Title: PC 46:6

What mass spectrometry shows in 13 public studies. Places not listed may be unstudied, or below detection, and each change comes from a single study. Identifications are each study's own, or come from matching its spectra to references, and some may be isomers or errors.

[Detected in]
sciatic nerve (Mus musculus): 3 studies
kidney (Mus musculus): 2 studies
blood plasma (Mus musculus): 2 studies
skeletal muscle (Danio rerio): 1 study
Huh7 cells (Homo sapiens): 1 study
BT-549 cells (Homo sapiens): 1 study
22Rv1 cells (Homo sapiens): 1 study
MIA PaCa-2 cells (Homo sapiens): 1 study
foreskin fibroblasts (Homo sapiens): 1 study
foreskin fibroblasts (Homo sapiens with Human betaherpesvirus 5): 1 study
testis (Mus musculus): 1 study
retina (Mus musculus): 1 study
dorsal root ganglion (Mus musculus): 1 study
heart (Mus musculus): 1 study
liver (Mus musculus): 1 study

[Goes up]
db/db diabetic vs db/m control [sciatic nerve of mice]: 1.6-fold (n=10)

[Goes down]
Fads2 knockout vs wild type [testis of 8-10 week old male C57BL/6J mice]: 3.6-fold (n=3)